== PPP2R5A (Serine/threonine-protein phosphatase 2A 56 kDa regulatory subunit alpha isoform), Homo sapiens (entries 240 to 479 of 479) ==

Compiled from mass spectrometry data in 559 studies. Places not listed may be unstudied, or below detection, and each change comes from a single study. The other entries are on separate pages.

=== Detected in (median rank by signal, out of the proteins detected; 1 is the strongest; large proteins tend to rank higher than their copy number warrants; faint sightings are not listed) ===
- trophoblast stem cells | #2900 of 4400 (1 study)
- MDA-MB-231 cells | #3700 of 7000 (7 studies, 2600 to 5600)
- osteosarcoma cells | #3700 of 7100 (1 study)
- lung endothelial cells | #4000 of 8500 (1 study)
- monocyte-derived mature dendritic cells (Homo sapiens with Human alphaherpesvirus 1) | #2700 of 3900 (1 study)
- SNU-C5 cells | #3900 of 8000 (1 study)
- hTERT RPE-1 cells | #3900 of 7800 (2 studies, 3700 to 4000)
- KBM-7 cells | #3800 of 7500 (1 study)
- cortical organoids | #3100 of 4900 (3 studies, 2500 to 3300)
- HMy2.C1R cells | #3900 of 7700 (1 study)
- kidney cortex | #3500 of 6200 (1 study)
- HCCLM3 cells | #3400 of 5800 (1 study)
- HEK293 cells | #3800 of 7200 (16 studies, middle half 3500 to 4200)
- NCI-H292 cells | #3400 of 6000 (1 study)
- MRC-5 cells (Homo sapiens with Simian adenovirus Y25 with Severe acute respiratory syndrome coronavirus 2) | #3400 of 5900 (1 study)
- lentoid bodies | #4200 of 8700 (1 study)
- A549-hACE2 cells (Homo sapiens with Severe acute respiratory syndrome coronavirus 2) | #3600 of 6700 (1 study)
- A549-hACE2 cells | #3700 of 6700 (1 study)
- pancreas | #3600 of 6300 (2 studies, 3500 to 3600)
- T2 cells | #3100 of 4700 (1 study)
- pancreatic islets | #3700 of 6900 (1 study)
- HCT116 cells | #3800 of 7200 (11 studies, middle half 3400 to 4400)
- iPSC-derived astrocytes | #3700 of 6900 (2 studies, 2900 to 4500)
- induced pluripotent stem cells | #4000 of 7900 (11 studies, middle half 3800 to 4400)
- dentate gyrus | #3200 of 4900 (1 study)
- hepatocytes | #3000 of 4500 (1 study)
- vertebra | #3400 of 5700 (1 study)
- colon | #3100 of 4800 (3 studies, 2500 to 3300)
- telencephalic organoids | #3500 of 5900 (1 study)
- ovarian tumor | #3900 of 7300 (3 studies, 3300 to 4400)
- Panc-1 cells | #3700 of 6600 (5 studies, 2800 to 5000)
- dermal microvascular endothelial cells | #3700 of 6700 (2 studies, 3300 to 4200)
- SK-MEL-2 cells | #3700 of 6600 (1 study)
- perirhinal cortex | #3200 of 4900 (1 study)
- giant cell tumor of bone cells | #3900 of 7000 (1 study)
- A549 cells | #4000 of 7500 (14 studies, middle half 3800 to 4200)
- HL-60 cells | #3500 of 5900 (1 study)
- 22Rv1 cells | #3800 of 6700 (3 studies, 2800 to 4100)
- cancer cell lines | #3900 of 6900 (2 studies, 3300 to 4400)
- T-REx-293 cells | #3900 of 7100 (2 studies, 2900 to 4800)
- blood outgrowth endothelial cells | #4200 of 8300 (1 study)
- bronchial epithelial cells (Homo sapiens with Severe acute respiratory syndrome coronavirus 2) | #3400 of 5400 (1 study)
- SUM159PT cells | #3500 of 5600 (2 studies, 3100 to 3800)
- NCI-H2030 cells | #3700 of 6200 (1 study)
- cultured breast cell line | #3900 of 6900 (1 study)
- KM12C cells | #3900 of 6800 (1 study)
- Flp-In 293 cells | #4100 of 7700 (1 study)
- NCI-H1975 cells | #4200 of 7900 (1 study)
- breast | #3800 of 6600 (2 studies, 3600 to 4000)
- HAP1 cells | #4000 of 7200 (3 studies, 4000 to 4300)
- metastatic pancreatic ductal adenocarcinoma tumor | #3900 of 7000 (1 study)
- pericytes | #3800 of 6500 (1 study)
- Mono-Mac-6 cells | #3700 of 6000 (1 study)
- THP-1 cells | #3700 of 6200 (4 studies, 2400 to 4600)
- HUVEC | #4100 of 7500 (4 studies, 3700 to 4400)
- kidney tubulointerstitium | #3900 of 6800 (1 study)
- U-937 cells | #3600 of 5800 (3 studies, 2400 to 3900)
- LNCaP cells | #3800 of 6300 (3 studies, 3700 to 4000)
- bronchial epithelial cells | #3500 of 5500 (1 study)
- stem cell-derived cerebral organoids | #3500 of 5600 (1 study)
- prostate cancer cells | #4700 of 9600 (1 study)
- Ishikawa cells | #3900 of 6800 (1 study)
- brain endothelial cells | #4400 of 8500 (1 study)
- OE33 cells | #3500 of 5500 (1 study)
- OCI-AML3 cells | #3700 of 6000 (1 study)
- gingival fibroblasts (Homo sapiens with Human alphaherpesvirus 1) | #3400 of 5200 (1 study)
- AML cells | #3800 of 6200 (2 studies, 3400 to 4100)
- MM.1S cells | #4000 of 6900 (4 studies, 1500 to 4500)
- glioblastoma | #4400 of 8300 (2 studies, 3600 to 5200)
- AsPC-1 cells | #4000 of 6700 (1 study)
- H460 cells | #3900 of 6500 (1 study)
- Huh7 cells | #4100 of 7100 (4 studies, 3700 to 6200)
- NCI-H1568 cells | #4100 of 7200 (1 study)
- bronchial epithelial cells (Homo sapiens with Severe acute respiratory syndrome-related coronavirus) | #3600 of 5400 (1 study)
- melanoma | #4200 of 7400 (2 studies, 3900 to 4500)
- SaOS-2 cells | #4100 of 7000 (1 study)
- A673 cells | #3900 of 6300 (1 study)
- cultured cancer cells | #4500 of 8300 (1 study)
- Huh7 cells (Homo sapiens with MERS coronavirus) | #4100 of 6900 (1 study)
- skin tumor | #4000 of 6500 (1 study)
- U2OS cells | #4200 of 7400 (7 studies, 4000 to 5100)
- CD8+ CAR-T cells | #3900 of 6400 (1 study)
- pericytes (Homo sapiens with Human immunodeficiency virus 1 with Severe acute respiratory syndrome coronavirus 2) | #4000 of 6500 (1 study)
- NCI-H929 cells | #4600 of 8500 (1 study)
- anterior lens capsule | #3700 of 5500 (1 study)
- kidney tubular epithelial cells | #4800 of 9200 (1 study)
- MDA-MB-231-LM2 cells | #3700 of 5600 (1 study)
- OCI-AML5 cells | #3900 of 5900 (1 study)
- pericytes (Homo sapiens with Severe acute respiratory syndrome coronavirus 2) | #4100 of 6500 (1 study)
- THP-1 macrophages (Homo sapiens with Vaccinia virus) | #4300 of 7200 (1 study)
- SK-N-BE(2) cells | #4200 of 6800 (2 studies, 4100 to 4200)
- Huh7 cells (Homo sapiens with SARS coronavirus) | #4100 of 6500 (1 study)
- UT-7 cells | #3900 of 5900 (1 study)
- A549-ACE2 cells (Homo sapiens with Severe acute respiratory syndrome coronavirus 2) | #4100 of 6300 (1 study)
- TEX cells | #4200 of 6800 (1 study)
- RS4;11 cells | #3900 of 5800 (1 study)
- liver sinusoidal endothelial cells | #4200 of 6800 (1 study)
- SH-SY5Y cells | #5000 of 9400 (4 studies, 4500 to 5300)
- MIA PaCa-2 cells | #4200 of 6800 (5 studies, 3600 to 4700)
- CD34+ hematopoietic stem/progenitor cells | #4300 of 7000 (1 study)
- SIG-M5 cells | #4000 of 5800 (1 study)
- LPS141 cells | #4700 of 8200 (1 study)
- SU.86.86 cells | #4600 of 7900 (1 study)
- A549-ACE2 cells | #4100 of 6300 (1 study)
- RKO cells | #4200 of 6600 (4 studies, 1900 to 4800)
- HEK293T cells | #4500 of 7500 (12 studies, middle half 3600 to 5100)
- BJ-5ta cells | #4200 of 6400 (1 study)
- A375 cells | #4700 of 8000 (5 studies, 3600 to 4900)
- KG-1 cells | #4100 of 6000 (1 study)
- aortic endothelial cells | #4900 of 8600 (1 study)
- granulosa cells | #4000 of 5700 (1 study)
- Merkel cell carcinoma xenograft tumor (Homo sapiens with Mus musculus) | #5500 of 11000 (1 study)
- KG-1a cells | #4100 of 6000 (1 study)
- SET-2 cells | #4100 of 5900 (1 study)
- RC-K8 cells | #4800 of 7800 (1 study)
- iPSC-derived endothelial cells | #4500 of 6700 (1 study)
- pancreatic neuroendocrine neoplasm | #4600 of 7000 (1 study)
- HepG2 cells | #4800 of 7800 (7 studies, 3400 to 5300)
- 1BR3-hTERT cells | #4700 of 7400 (1 study)
- BLM cells | #4800 of 7700 (1 study)
- JJN-3 cells | #5100 of 8400 (1 study)
- U-87 MG cells | #4800 of 7400 (1 study)
- IMR-90 cells | #4800 of 7500 (1 study)
- SEM cells | #5100 of 8100 (1 study)
- GAMG cells | #4900 of 7400 (1 study)
- LM2 cells | #4900 of 7400 (1 study)
- Ewing sarcoma cells | #4900 of 7300 (1 study)
- H1299 cells | #5000 of 7500 (2 studies)
- VCaP cells | #4900 of 7100 (1 study)
- iPSC-derived macrophages | #5600 of 9100 (1 study)
- BE(2)-C cells | #5000 of 7400 (1 study)
- mesenchymal stem cells | #5100 of 7500 (1 study)
- HFFF-TERT fibroblasts (Homo sapiens with Vaccinia virus) | #5000 of 7200 (1 study)
- medulloblastoma | #5400 of 8200 (1 study)
- OPM-2 cells | #5400 of 8100 (1 study)
- medulloblastoma tumor | #5500 of 8300 (1 study)
- iPSC-derived astrocytes (Homo sapiens with JC polyomavirus) | #5300 of 7600 (1 study)
- iPSC-derived neural cells | #5600 of 8300 (1 study)
- HMC3 cells | #5600 of 8200 (1 study)
- HT-1080 cells | #5800 of 8500 (2 studies, 5400 to 6100)
- iPSC-derived dopaminergic neurons | #5900 of 8800 (1 study)
- KYSE-270 cells | #5800 of 8300 (1 study)

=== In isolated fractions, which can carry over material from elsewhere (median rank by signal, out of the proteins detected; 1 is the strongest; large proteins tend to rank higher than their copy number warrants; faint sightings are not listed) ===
- Jurkat cells, extracellular vesicles | #150 of 3600 (1 study)

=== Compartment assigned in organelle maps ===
- cytosol | U2OS cells, HEK293 cells, SGBS preadipocytes, iPSC-CMs, A549 cells
- cytosol, including cytoskeleton | HCC827 cells, MCF7 cells

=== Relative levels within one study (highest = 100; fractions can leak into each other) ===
- HCC70 cells 100, SK-BR-3 cells 94, HCC1954 cells 83, HCC1569 cells 71, down to BT-549 cells 42
- HCC1419 cells 100, CAL-51 cells 96, BT-20 cells 81, T47D cells 67, down to HCC38 cells 41
- HCC2157 cells 100, MDA-MB-453 cells 69, MDA-MB-468 cells 59, SUM185PE cells 54, down to BT-549 cells 31
- SH-4 cells 100, SK-MEL-1 cells 73, A375 cells 42, G-361 cells 41, down to SK-MEL-3 cells 14
- KOPN-8 cells 100, SUP-B15 cells 92, TALL-104 cells 81, DND-41 cells 77, down to SEM cells 33
- TT cells 100, COR-L24 cells 44, SU.86.86 cells 20, KYSE-270 cells 9
- PLC/PRF/5 cells 100, HLF cells 71, Hep3B cells 66, SNU-387 cells 51, down to Huh7 cells 16
- K562 cells 100, Jurkat cells 95, A431 cells 80, MCF7 cells 77, down to SK-MEL-147 cells 11
- PANC-1 cells 100, Panc 10.05 cells 94, HPAC cells 77, MIA PaCa-2 cells 52, down to SW1990 cells 21

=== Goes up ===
- human 22Rv1 prostate cancer cells | long-term zinc treatment vs untreated | 1.9x (n=3)
- human A549 cells | PR8 wild-type influenza A virus infection vs mock | 2.3x (n=6)
- human A549 cells | PR8 virus with NS1 F103/M106 infection vs mock | 1.9x (n=6)
- chromatin fraction of human BLaER1 cells | 24 h after induction vs uninduced, both DMSO vehicle | 2.8x (n=3)
- human Calu-3 cells | SARS-CoV-2 infection (24 h) vs mock | 1.3x (n=3)
- human cultured cell line | 17-AAG vs DMSO, in wild-type cells | quantified only in WT 17-AAG (n=3)
- adipocytes differentiated in culture from stromal vascular fraction cells of human subcutaneous adipose tissue | rosiglitazone vs solvent control | 2.8x (n=7)
- patient-derived GNS166 glioma stem cells cultured as adherent neural stem cell cultures | 5 µM FRB44 vs untreated | 1.6x (n=4)
- patient-derived GNS166 glioma stem cells cultured as adherent neural stem cell cultures | 5 µM FRB56 vs untreated | 1.5x (n=4)
- human GSC456 glioblastoma stem cells | YRDC knockdown vs control knockdown, both in high threonine medium | 1.3x (n=4)
- human HEK293T cells | NDUFAF4 knockout vs wild type | 2x (n=3)
- induced hepatocytes differentiated from human iPSCs in culture vs human induced pluripotent stem cells | induced hepatocytes vs iPSCs, both control | 1.7x (n=5)
- human H9 embryonic stem cell-derived induced neurons at day 20 of differentiation | ATG12 knockout vs wild type | 1.3x (n=4)
- human iPSC-derived cardiomyocytes | day 60 vs day 5 of maturation, wild type | 12x (n=3)
- human iPSC-derived cardiomyocytes | day 60 vs day 5 of maturation, cTnC D65A mutant | 14x (n=3)
- human Ff-I01 iPSCs differentiated into hepatocyte-like cells in 2D culture | day 4 of differentiation vs day 0 iPSCs | 1.6x (n=2)
- human jejunal enteroids derived from adult stem cells | apical-out suspension culture vs Matrigel culture, both in differentiation medium for 6 days | 1.7x (n=4)
- immortalized human KM155C25 skeletal muscle satellite cells | differentiation day 4 (96 h) vs proliferating myoblasts (day -1) | 1.4x (n=3)
- liver tissue from patients with hepatocellular carcinoma | hepatocellular carcinoma tumor vs adjacent non-tumor tissue | 2x (n=124)
- formalin-fixed paraffin-embedded liver tissue from patients with hepatocellular carcinoma | lymphocyte-rich hepatocellular carcinoma vs adjacent normal tissue | 1.7x (n=13)
- human MHH-ES-1 Ewing sarcoma cells with doxycycline-inducible EWSR1-FLI1 shRNA | doxycycline-induced EWSR1-FLI1 knockdown vs untreated | 1.7x (n=3)
- hSYN1::dTomato-positive cells FACS-sorted from telencephalic organoids grown from human H9 dual reporter stem cells | day 120 vs day 40 in hSYN1::dTomato+ neurons | 1.5x (n=3)
- human ReNcell neural stem cells differentiated into neurons | day 8 vs day 0 of neuronal induction, 2D culture | 1.9x (n=2)
- human ReNcell neural stem cells differentiated into neurons | day 18 vs day 0 of neuronal induction, 2D culture | 2x (n=2)
- human ReNcell neural stem cells differentiated into neurons | day 3 vs day 0 of neuronal induction, 3D culture | 1.6x (n=2)
- human ReNcell neural stem cells differentiated into neurons | day 8 vs day 0 of neuronal induction, 3D culture | 1.8x (n=2)
- human ReNcell neural stem cells differentiated into neurons | day 18 vs day 0 of neuronal induction, 3D culture | 2x (n=2)
- intact dorsal forebrain-enriched telencephalic organoids grown from human H9 embryonic stem cells | day 90 vs day 60 | 1.4x (n=3)
- human naive pluripotent stem cells differentiated in 2D culture toward trophectoderm | 2% DMSO vs N2B27 medium without DMSO | 1.6x
- human U1 promonocytic cells latently infected with HIV-1 | prostratin vs untreated | 1.4x (n=3)

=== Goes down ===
- human A375 melanoma cells | CR-1-31-B (10 nM, 36 h) vs DMSO | 2x (n=4)
- BRAF-inhibitor-resistant human A375R melanoma cells selected with PLX4032 | CR-1-31-B (10 nM, 36 h) vs DMSO | 1.6x (n=4)
- primary B cells isolated from human peripheral blood and cultured | EBV infection (4 days) vs uninfected | 1.4x (n=3)
- esophageal biopsies from humans | Barrett's esophagus vs normal esophagus | 1.7x (n=5)
- human HaCaT keratinocytes | high-irradiance blue light vs dark control | quantified only in control (n=3)
- human HaCaT keratinocytes | high-irradiance red light vs dark control | quantified only in control (n=4)
- human HCC827 lung adenocarcinoma cells | gefitinib-resistant HCC827/GR vs parental HCC827 | 1.8x (n=3)
- human HCT116 cells | indisulam (24 h) vs DMSO | 2.3x (n=6)
- human HFF-1 foreskin fibroblasts | HCMV infection (72 h) vs mock, in wild-type cells | quantified only in WT mock 72h (n=4)
- human HMC3 microglial cells | Torin2 (24 h) vs DMSO | 1.7x (n=3)
- human hiPSC-derived Ngn2-induced neurons vs human hiPSCs | Ngn2-induced neurons (18 days) vs hiPSCs | 5.5x (n=2)
- H9 human embryonic stem cells differentiating into induced neurons by NGN2 induction | day 4 vs day 0 of neuronal differentiation | 1.7x (n=2)
- H9 human embryonic stem cells differentiating into induced neurons by NGN2 induction | day 6 vs day 0 of neuronal differentiation | 2.3x (n=2)
- H9 human embryonic stem cells differentiating into induced neurons by NGN2 induction | day 8 vs day 0 of neuronal differentiation | 2.2x (n=2)
- H9 human embryonic stem cells differentiating into induced neurons by NGN2 induction | day 10 vs day 0 of neuronal differentiation | 2.6x (n=2)
- H9 human embryonic stem cells differentiating into induced neurons by NGN2 induction | day 12 vs day 0 of neuronal differentiation | 3x (n=2)
- human iPSC-derived cells carrying doxycycline-inducible NGN2, cultured feeder-free | day 7 of neuronal induction vs undifferentiated iPSCs | 3x (n=3)
- human iPSC-derived cells carrying doxycycline-inducible NGN2, cultured feeder-free | day 14 of neuronal induction vs undifferentiated iPSCs | 3.6x (n=3)
- human induced pluripotent stem cells differentiated into keratinocytes in culture | passage 0 vs day 17 of differentiation | 1.9x (n=5)
- human KOLF2.1J iPSCs differentiated into neurons in culture | day 3 of neuronal differentiation vs undifferentiated iPSCs | 2.3x (n=5)
- human KOLF2.1J iPSCs differentiated into neurons in culture | day 7 of neuronal differentiation vs undifferentiated iPSCs | 5.9x (n=5)
- human KOLF2.1J iPSCs differentiated into neurons in culture | day 10 of neuronal differentiation vs undifferentiated iPSCs | 6.7x (n=5)
- human KOLF2.1J iPSCs differentiated into neurons in culture | day 14 of neuronal differentiation vs undifferentiated iPSCs | 2.8x (n=5); this study has 2 more such comparisons
- human NGN3-inducible iPSC-derived neurons (NGN3m line) differentiated in culture | day 5 vs day 0 of doxycycline-induced NGN3 differentiation | quantified only in Day 0 (n=3)
- human LNCaP prostate cancer cells vs human RWPE-1 benign prostate epithelial cells | LNCaP prostate cancer cells vs benign RWPE-1 cells, both in MEM | 1.7x (n=3)
- lung tissue of non-small cell lung cancer patients | lung tumor vs normal tumor-adjacent tissue | 1.8x (n=25)
- early-stage non-small cell lung cancer tumours | large cell neuroendocrine carcinoma vs adenocarcinoma | 1.4x (n=10)
- in vitro differentiated human SGBS adipocytes | 10 µM TBBPA vs DMSO (8 days) | 1.7x (n=4)
- human SH-SY5Y neuroblastoma cells | differentiated vs undifferentiated, wild type | 2.7x (n=3)
- human pluripotent stem cells differentiating into cerebral organoids | 8 days vs 0 min of differentiation | 1.3x (n=4)
- human U251 glioblastoma cells under continuous temozolomide treatment | temozolomide for 6 days vs untreated | 2x (n=5)

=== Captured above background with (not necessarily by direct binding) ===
- GFP-Trap pull-downs from lentivirally transduced human HUVECs | mEGFP-SEC22B pull-down vs mEGFP alone pull-down | quantified only in SEC22B-GFP (n=3)
- FLAG-GFP tandem affinity purifications from human MCF10A cells | FLAG-GFP PPP2R1A pull-down vs FLAG-GFP alone | quantified only in MCF10A PPP2R1A (n=3)
- FLAG-GFP tandem affinity purifications from human MDA-MB-231 cells | FLAG-GFP PPP2R1A pull-down vs FLAG-GFP alone | quantified only in MDA PPP2R1A (n=3)

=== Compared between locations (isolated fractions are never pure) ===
- Homo sapiens CD4+ T cells | nucleus vs cytosol, resting cells | 4.7x lower (n=3)
- Homo sapiens CD4+ T cells | membrane/organelle fraction vs cytosol, resting cells | 3.2x lower (n=3)
- Homo sapiens | immortalized HCMEC/D3 cells vs primary HBMVEC | 2x lower (n=3)
- Homo sapiens | HLE cells vs PH5CH hepatocytes | 1.9x higher (n=3)
- Homo sapiens | KURAMOCHI vs NIHOVCAR3 cells | 2.2x higher (n=6)
- Homo sapiens | KURAMOCHI vs CAOV3 cells | 2.2x higher (n=6)
- Homo sapiens | low-density vs normal-density neutrophils, both after surgery | 2.6x lower (n=4)

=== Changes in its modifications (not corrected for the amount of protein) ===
- S38 phosphorylation (Q15172): human BL-2 Burkitt lymphoma cells | 30 min anti-IgM stimulation vs unstimulated, both with DMSO solvent | 2.2x higher (n=2)
- S38 phosphorylation (Q15172): human liver cancer cells | PIM3 overexpression vs control | 1.8x lower (n=3)
- S38 phosphorylation (Q15172): human OVCAR5 ovarian cancer cells | cisplatin for 24 h vs untreated, V5 control cells | 3.5x higher (n=4)
- S38 phosphorylation (Q15172): human skin-derived mast cells cultured from skin | SCF (30 min) vs untreated | quantified only in SCF 30 min (n=3)
- S38 phosphorylation (Q15172): human skin-derived mast cells cultured from foreskin tissue | SCF (30 min) vs untreated | quantified only in SCF 30 min (n=3)
- S41 phosphorylation (Q15172): human 59M ovarian cancer cells | CT45 siRNA vs control siRNA, carboplatin | 1.7x higher (n=4)
- S41 phosphorylation (Q15172): human liver cancer cells | PIM3 overexpression vs control | 2.8x higher (n=3)
- S41 phosphorylation (Q15172): human OVCAR5 ovarian cancer cells | cisplatin for 24 h vs untreated, V5 control cells | 10x higher (n=4)
- S41 phosphorylation (Q15172): human OVCAR5 ovarian cancer cells | cisplatin for 24 h vs untreated, V5-CT45 cells | 4.3x higher (n=4)
- S41 phosphorylation (Q15172): human RPE1 epithelial cells | DYRK1B-SFB overexpression (doxycycline, 36 h) vs DYRK1B control line | 1.4x higher (n=2)
- S42 phosphorylation (Q15172): human OVCAR5 ovarian cancer cells | cisplatin for 24 h vs untreated, V5 control cells | 4.5x higher (n=4)
- S42 phosphorylation (Q15172): human OVCAR5 ovarian cancer cells | cisplatin for 24 h vs untreated, V5-CT45 cells | 3.6x higher (n=4)
- S42 phosphorylation (Q15172): human SW837 colorectal cancer cells | MRTX1257 (72 h) vs DMSO | 1.6x higher (n=4)
- S5 phosphorylation (Q15172): human HaCaT cells | 10% serum (10 min) vs untreated | 15x higher (n=4)